Co-purifying proteins of Flag-tagged HMGB1 released from LPS-stimulated mouse SIM-A9 microglia

Mouse SIM-A9 microglial cells expressing doxycycline-induced 3xFlag-tagged HMGB1 or untagged HMGB1 were stimulated for a day with bacterial lipopolysaccharide (LPS), a Toll-like receptor 4 agonist that triggers inflammatory responses and is usually thought to drive HMGB1 release; in this experiment, however, LPS did not change the amount of Flag-HMGB1 recovered from the medium. HMGB1 is a chromatin-associated protein that acts as an alarmin outside the cell. Proteins in the culture medium were captured on anti-FLAG beads, and the untagged cells controlled for nonspecific binding to the beads.

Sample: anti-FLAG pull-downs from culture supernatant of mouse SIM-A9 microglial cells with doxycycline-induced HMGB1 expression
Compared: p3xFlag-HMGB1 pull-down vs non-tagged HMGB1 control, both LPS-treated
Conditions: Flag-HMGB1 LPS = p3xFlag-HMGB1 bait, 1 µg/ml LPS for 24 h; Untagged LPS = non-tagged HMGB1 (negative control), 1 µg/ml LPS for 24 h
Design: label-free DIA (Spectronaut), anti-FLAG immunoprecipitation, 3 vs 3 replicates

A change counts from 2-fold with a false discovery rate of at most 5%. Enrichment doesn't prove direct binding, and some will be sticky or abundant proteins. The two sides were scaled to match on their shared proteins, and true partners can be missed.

Of 1487 proteins compared, 68 were enriched.

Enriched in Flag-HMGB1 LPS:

| gene | accession | description | factor | consistent replicates |
| --- | --- | --- | --- | --- |
| Hmgb1 | P63158 | High mobility group protein B1 | 37x | 3/3 |
| Srp9 | P49962 | Signal recognition particle 9 kDa protein | 15x | 3/3 |
| H4c1 | P62806 | Histone H4 | 9.4x | 3/3 |
| Tsr1 | Q5SWD9 | Pre-rRNA-processing protein TSR1 homolog | 7.2x | 3/3 |
| H2ac4/H2ac6/H2ac7/… | C0HKE1 | Histone H2A type 1-B | 6.2x | 3/3 |
| Srp14 | P16254 | Signal recognition particle 14 kDa protein | 5.8x | 3/3 |
| H2az1/H2az2 | P0C0S6 | Histone H2A.Z | 5.6x | 3/3 |
| H2bc7/H2bc14/H2bc3/… | P10853 | Histone H2B type 1-F/J/L | 4.7x | 3/3 |
| Slc2a6 | Q3UDF0 | Solute carrier family 2, facilitated glucose transporter member 6 | 4.5x | 3/3 |
| Slc37a2 | Q9WU81 | Glucose-6-phosphate exchanger SLC37A2 | 4x | 3/3 |
| Srrm2 | Q8BTI8 | Serine/arginine repetitive matrix protein 2 | 3.9x | 3/3 |
| Sepsecs | Q6P6M7 | O-phosphoseryl-tRNA(Sec) selenium transferase | 3.8x | 3/3 |
| Rpl7l1 | Q9D8M4 | Large ribosomal subunit protein uL30-like 1 | 3.6x | 3/3 |
| Csnk2a1 | Q60737 | Casein kinase II subunit alpha | 3.5x | 3/3 |
| Znf771 | Q8BJ90 | Zinc finger protein 771 | 3.5x | 3/3 |
| Wdr74 | Q8VCG3 | WD repeat-containing protein 74 | 3.3x | 3/3 |
| Czib | Q8BHG2 | CXXC motif containing zinc binding protein | 3.2x | 3/3 |
| Snrpe | P62305 | Small nuclear ribonucleoprotein E | 2.9x | 3/3 |
| Wdr55 | Q9CX97 | WD repeat-containing protein 55 | 2.9x | 3/3 |
| Pes1 | Q9EQ61 | Pescadillo homolog | 2.8x | 3/3 |
| Ntn1 | O09118 | Netrin-1 | 2.8x | 3/3 |
| Cd68 | P31996 | Macrosialin | 2.8x | 3/3 |
| Bop1 | P97452 | Ribosome biogenesis protein BOP1 | 2.8x | 3/3 |
| Snrnp70 | Q62376 | U1 small nuclear ribonucleoprotein 70 kDa | 2.8x | 3/3 |
| Rps24 | P62849 | Small ribosomal subunit protein eS24 | 2.7x | 3/3 |
| Snrpc | Q62241 | U1 small nuclear ribonucleoprotein C | 2.7x | 3/3 |
| C1qbp | O35658 | Complement component 1 Q subcomponent-binding protein, mitochondrial | 2.7x | 3/3 |
| Ybx1 | P62960 | Y-box-binding protein 1 | 2.7x | 3/3 |
| Gpatch8 | A2A6A1 | G patch domain-containing protein 8 | 2.6x | 3/3 |
| Wdr12 | Q9JJA4 | Ribosome biogenesis protein WDR12 | 2.6x | 3/3 |
| Srsf5 | O35326 | Serine/arginine-rich splicing factor 5 | 2.6x | 3/3 |
| Hp1bp3 | Q3TEA8 | Heterochromatin protein 1-binding protein 3 | 2.6x | 3/3 |
| Tra2a | Q6PFR5 | Transformer-2 protein homolog alpha | 2.5x | 3/3 |
| Rps26 | P62855 | Small ribosomal subunit protein eS26 | 2.5x | 3/3 |
| Snrpg | P62309 | Small nuclear ribonucleoprotein G | 2.4x | 3/3 |
| Rps2 | P25444 | Small ribosomal subunit protein uS5 | 2.4x | 3/3 |
| Rps8 | P62242 | Small ribosomal subunit protein eS8 | 2.4x | 3/3 |
| Apobec3 | Q99J72 | DNA dC->dU-editing enzyme APOBEC-3 | 2.4x | 3/3 |
| Rpl10a | P53026 | Large ribosomal subunit protein uL1 | 2.3x | 3/3 |
| Rps9 | Q6ZWN5 | Small ribosomal subunit protein uS4 | 2.3x | 3/3 |
| Rps17 | P63276 | Small ribosomal subunit protein eS17 | 2.3x | 3/3 |
| Rnps1 | Q99M28 | RNA-binding protein with serine-rich domain 1 | 2.3x | 3/3 |
| Srsf4 | Q8VE97 | Serine/arginine-rich splicing factor 4 | 2.2x | 3/3 |
| Rps15 | P62843 | Small ribosomal subunit protein uS19 | 2.2x | 3/3 |
| Chlsn | Q9CXL3 | Cholesin | 2.2x | 3/3 |
| Rpl32 | P62911 | Large ribosomal subunit protein eL32 | 2.2x | 3/3 |
| Pwp1 | Q99LL5 | Periodic tryptophan protein 1 homolog | 2.2x | 3/3 |
| Mrto4 | Q9D0I8 | mRNA turnover protein 4 homolog | 2.2x | 3/3 |
| Rpsa | P14206 | Small ribosomal subunit protein uS2 | 2.2x | 3/3 |
| Rps16 | P14131 | Small ribosomal subunit protein uS9 | 2.1x | 3/3 |
| Dnmt1 | P13864 | DNA (cytosine-5)-methyltransferase 1 | 2.1x | 3/3 |
| Hexb | P20060 | Beta-hexosaminidase subunit beta | 2.1x | 3/3 |
| Srsf1 | Q6PDM2 | Serine/arginine-rich splicing factor 1 | 2.1x | 3/3 |
| Rps5 | P97461 | Small ribosomal subunit protein uS7 | 2.1x | 3/3 |
| Fau | P62862 | Ubiquitin-like FUBI-ribosomal protein eS30 fusion protein | 2.1x | 3/3 |
| Rps28 | P62858 | Small ribosomal subunit protein eS28 | 2.1x | 3/3 |
| Tra2b | P62996 | Transformer-2 protein homolog beta | 2.1x | 3/3 |
| Rps3a | P97351 | Small ribosomal subunit protein eS1 | 2.1x | 3/3 |
| Rps14 | P62264 | Small ribosomal subunit protein uS11 | 2.1x | 3/3 |
| Rps25 | P62852 | Small ribosomal subunit protein eS25 | 2.1x | 3/3 |
| Srsf3 | P84104 | Serine/arginine-rich splicing factor 3 | 2x | 3/3 |
| Rps11 | P62281 | Small ribosomal subunit protein uS17 | 2x | 3/3 |
| Srsf7 | Q8BL97 | Serine/arginine-rich splicing factor 7 | 2x | 3/3 |
| Rps15a | P62245 | Small ribosomal subunit protein uS8 | 2x | 3/3 |
| Rps23 | P62267 | Small ribosomal subunit protein uS12 | 2x | 3/3 |
| Srsf2 | Q62093 | Serine/arginine-rich splicing factor 2 | 2x | 3/3 |
| Rps4x | P62702 | Small ribosomal subunit protein eS4 | 2x | 3/3 |
| Rps13 | P62301 | Small ribosomal subunit protein uS15 | 2x | 3/3 |

Apart from the bait, the enriched proteins are dominated by core histones, the signal recognition particle components SRP9 and SRP14, ribosome biogenesis factors such as TSR1, pescadillo, BOP1 and WDR74, and splicing factors including SNRPE, SNRNP70 and SRSF1/3. Most of these bind DNA or RNA, so they may co-purify through nucleic acid or as larger released complexes, such as nucleosomes, rather than by direct contact with HMGB1. Binding to the Flag tag itself cannot be fully excluded. The three replicates per group are technical replicates, not independent biological samples.